== Actin-related protein 2/3 complex subunit 3 (ARPC3), Salmo salar ==

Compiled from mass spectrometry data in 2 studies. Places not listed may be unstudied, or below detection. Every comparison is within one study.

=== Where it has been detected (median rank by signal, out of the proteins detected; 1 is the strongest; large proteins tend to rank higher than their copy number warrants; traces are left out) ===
- skin mucus: rank 600 of 860 (1 study)
- telencephalon: rank 2600 of 9700 (1 study)
- cerebellum: rank 2600 of 9300 (1 study)
- optic tectum: rank 3200 of 9400 (1 study)
- medulla oblongata: rank 5000 of 9100 (1 study)
- pituitary gland: rank 5100 of 9400 (1 study)